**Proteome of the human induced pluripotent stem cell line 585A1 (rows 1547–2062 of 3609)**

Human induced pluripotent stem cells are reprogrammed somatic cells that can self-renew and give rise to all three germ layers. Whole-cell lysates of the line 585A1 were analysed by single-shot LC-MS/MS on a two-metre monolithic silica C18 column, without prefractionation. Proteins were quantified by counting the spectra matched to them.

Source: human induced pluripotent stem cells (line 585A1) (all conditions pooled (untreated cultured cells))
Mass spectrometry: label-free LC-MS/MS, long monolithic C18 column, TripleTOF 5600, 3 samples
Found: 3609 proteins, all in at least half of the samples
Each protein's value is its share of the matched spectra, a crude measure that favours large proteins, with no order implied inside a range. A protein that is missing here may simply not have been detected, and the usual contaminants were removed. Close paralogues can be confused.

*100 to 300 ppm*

ABHD10
ABHD11
ACAD10
ACAD8
ACO1
ACOT13
ACOX1
ACP1
ADAM10
ADD3
ADRM1
AGL
AGRN
AHCYL1
AKAP8
AKAP8L
ALDH16A1
ALG1
ANAPC7
ANKRD17
ANP32B
AP1M2
AP3B1
APLP2
APOO
ARF5
ARHGDIA
ARL2
ARL3
ARMT1
ARPC5
ASS1
ATM
ATP1B1
ATP2B1
ATP5MF
ATP5MK
ATP5PF
ATP6AP1
ATP6V1C1
ATPAF1
AURKB
BAZ2A
BCAP31
BCCIP
BCKDHA
BLMH
BRD3
BZW2
CARM1
CCDC124
CD2AP
CDC40
CDCA2
CDK11A
CDK5RAP3
CDKAL1
CENPV
CHCHD3
CHMP4B
CHORDC1
CLINT1
CLTA
COG1
COG3
COG8
COLGALT1
COPS2
COPS5
COPS6
CORO1B
COX6C
COX7A2
CPD
CRABP2
CRMP1
CROCC
CSTF1
CTPS2
CTSA
CTSB
CUL1
CUL4B
CWC27
CYB5A
CYFIP1
DCAF7
DCTN1
DDAH2
DDRGK1
DDX20
DDX3Y
DDX56
DECR1
DERL1
DFFA
DGLUCY
DHTKD1
DHX29
DHX37
DHX57
DNAJA3
DNAJB6
DNAJC13
DNAJC19
DNAJC2
DNAJC3
DNAJC8
DNASE2
DOCK7
DR1
DYNC1LI1
DYNC1LI2
DYNLRB1
EARS2
EDF1
EHMT1
EIF1B
EIF2A
ELOA
ELOB
EMC2
ENOPH1
EPN1
ERGIC1
ERLIN1
ERMP1
ESF1
EXOSC4
EXOSC6
EXOSC9
FADS2
FAHD2B
FAM136A
FAM162A
FAM3C
FIS1
FLII
FNBP1L
FOXRED1
FSTL1
GAK
GALNT1
GEMIN4
GEMIN5
GIGYF2
GLOD4
GLRX5
GM2A
GMFB
GNAS
GNL2
GOLM1
GOLT1B
GPATCH8
GPR89A
GRHPR
GRPEL1
GSPT1
GSR
GSTO1
GTF3C2
HCCS
HDAC1
HDGFL3
HDHD5
HIGD2A
HINT1
HINT2
HLA-A
HMBS
HMGN1
HNRNPH2
HPRT1
HSDL1
HSDL2
HSPA2
HTATSF1
IDE
IDI1
INTS1
INTS4
IPO11
IQGAP2
IRF2BPL
IST1
IWS1
JARID2
KIF20A
KIF23
KIF2A
KRT7
L1RE1
LAMA5
LAMP2
LAMTOR1
LGMN
LRBA
LRWD1
LSG1
LSM14B
LSM5
LUC7L2
LYPLA2
MAN1B1
MAP7
MARCKSL1
MAT2B
MCTS1
MEST
METAP1
MFAP1
MIA3
MICAL1
MINPP1
MMUT
MOB4
MPDU1
MPST
MRPL10
MRPL12
MRPL13
MRPL39
MRPL4
MRPS2
MRPS23
MRPS25
MRPS30
MRPS34
MRPS6
MRPS9
MSI2
MTHFD2
MTX3
MYG1
MYO1C
MYO1E
MYO6
NAA25
NAA50
NAE1
NAXE
NBAS
NDC1
NDUFA4
NDUFA6
NDUFAB1
NDUFAF2
NDUFB10
NDUFB5
NDUFS5
NDUFS7
NDUFV2
NECTIN2
NEDD8
NELFCD
NGDN
NHP2
NIP7
NIPSNAP2
NOC3L
NOP16
NOP53
NOVA2
NPC1
NSA2
NUCB2
NUP35
NUP58
NXN
ORC3
P3H1
P3H4
PAK1IP1
PALS2
PAWR
PBDC1
PBXIP1
PCM1
PDAP1
PDCD4
PDXDC1
PEPD
PFDN5
PGM2
PGM3
PIGU
PIK3C2A
PLBD2
PLEKHA5
PLXNA1
PMEL
PNO1
POLR1B
POLR2G
POLR2H
POTEI
PPAN
PPIG
PPIH
PPP1CC
PPP1R7
PPP1R8
PPP5C
PRKAR2B
PRKCI
PRORP
PRRC1
PRRC2C
PSMB6
PSMD14
PTBP3
PTPA
PTPN1
PTRH2
PUM1
PUS1
RAB21
RAB3GAP2
RAC1
RAE1
RALA
RARS2
RBBP7
RBFOX2
RBM12
RBM22
RBM26
RBM27
RBM3
RBM42
RBPMS2
RDH13
RIDA
RNASET2
RNH1
RPL19
RPL35
RPL36
RPL36A
RPP40
RPRD1B
RPRD2
RPS27L
RRAS2
RTN3
SCARB2
SCCPDH
SCPEP1
SCRIB
SDAD1
SEC22B
SEC23B
SEC23IP
SEC24C
SEC61G
SEH1L
SELENOF
SELENOH
SEPTIN10
SEPTIN11
SFRP1
SGTA
SH3GL1
SINHCAF
SLC25A10
SLC25A22
SLC25A4
SLC4A7
SLTM
SMNDC1
SMPDL3B
SNRPC
SNRPF
SNX2
SPARC
SPCS3
SPRYD4
SPTBN2
SPTLC2
SREK1
SRSF11
ST13P5
STOM
STRN
STX18
STX7
STX8
SUB1
SUCLG2
SUN1
SUPV3L1
SYNJ2BP
TAGLN
TBC1D15
TBCA
TBCB
TBL1XR1
THOC1
THOC3
THY1
THYN1
TIAL1
TIMM13
TIMM8B
TM9SF4
TMCO1
TMED4
TMEM126A
TMEM97
TP53BP1
TP53I11
TPT1
TRMT1
TRMT112
TRNT1
TSR1
TST
TTI1
TUBB3
TWF2
TXN2
TXNDC17
TXNL1
TXNRD1
UBA3
UBE2M
UBR5
UBXN7
UMPS
UQCRB
UROD
USP11
UTRN
VAPA
VASP
VAT1L
VBP1
VSNL1
VTA1
WAPL
WBP11
WDR33
WDR5
WDR77
WDR82
YTHDF2
ZC3H14
ZC3H18
ZC3H4
ZCCHC3
ZMPSTE24
ZMYM4
ZNF281
ZNF687
ZYX

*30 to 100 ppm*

ACSS3
ADD2
ARPC5L
BRD7
CD276
CDS2
CLYBL
CNOT9
COMT
DCAKD
DOLPP1
FANCD2
FGF2
GGCT
GNA13
GPS1
HSPA14
HSPBP1
IDH3A
JMJD1C
KPNA1
L2HGDH
LSM3
MAD1L1
MANBA
MAPRE2
MED23
MFN1
MRPL17
MRPL50
MTCH1
NIT1
NUTF2
ORC2
ORC5
P3H3
PGM1
PLCG1
POLR2E
PPIF
PPIL4
PPP4R3A
PYM1
QDPR
QRSL1
RNF20
SCFD2
STXBP3
SUMO3
TIMM23
UBQLN4
UBXN4
UQCRQ
VKORC1L1
VPS4B
WIZ
XPNPEP1
YTHDC1
ZNF207
ZNF512